## simr-1, Protein simr-1 in Caenorhabditis elegans

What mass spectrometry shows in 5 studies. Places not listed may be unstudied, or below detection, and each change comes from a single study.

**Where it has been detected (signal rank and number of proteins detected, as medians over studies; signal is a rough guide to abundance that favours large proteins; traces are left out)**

gonad [rank 1600 of 2700 (1 study)]
whole body [rank 3200 of 5700 (2 studies, 3100 to 3300)]
young adult [rank 3500 of 5400 (1 study)]
whole animal [rank 3900 of 6000 (1 study)]

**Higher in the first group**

whole adult Caenorhabditis elegans worms fed E. coli HT115 | tif-1A RNAi vs control RNAi at adult day 12 | 1.7-fold (n=5)
whole adult Caenorhabditis elegans worms fed E. coli HT115 | ncl-1 RNAi vs control RNAi at adult day 12 | 1.6-fold (n=5)

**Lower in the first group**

whole adult Caenorhabditis elegans worms fed E. coli HT115 | adult day 12 vs adult day 2, both control RNAi | 2.5-fold (n=5)